# ATP synthase delta' chain, mitochondrial (OJ1457_D07.102), Oryza sativa

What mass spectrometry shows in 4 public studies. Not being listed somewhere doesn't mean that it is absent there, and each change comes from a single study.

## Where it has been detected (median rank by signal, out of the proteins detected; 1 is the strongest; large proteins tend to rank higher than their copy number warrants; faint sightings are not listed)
* leaf: rank 720 of 7500 (3 studies, 610 to 3000)
* seedling: rank 610 of 4200 (1 study)
* seed: rank 790 of 6000 (1 study)